== Rattus norvegicus Usp20 (Ubiquitin carboxyl-terminal hydrolase) [D3ZLQ8] ==

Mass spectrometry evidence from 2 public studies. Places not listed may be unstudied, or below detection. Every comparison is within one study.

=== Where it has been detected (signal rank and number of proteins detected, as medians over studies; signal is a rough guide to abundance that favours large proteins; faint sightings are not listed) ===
INS-1E cells; rank 6500 of 10000 (1 study)

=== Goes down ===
rat INS-1E insulinoma cells; thapsigargin 200 nM (16 h) vs untreated: 1.8x (n=2)
rat INS-1E insulinoma cells; thapsigargin 200 nM (24 h) vs untreated: 1.9x (n=2)

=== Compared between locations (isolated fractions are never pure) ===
Rattus norvegicus INS-1E cells; membrane fraction vs total lysate: 2x higher (n=3)
Rattus norvegicus INS-1E cells; nucleus vs total lysate: 2.1x higher (n=3)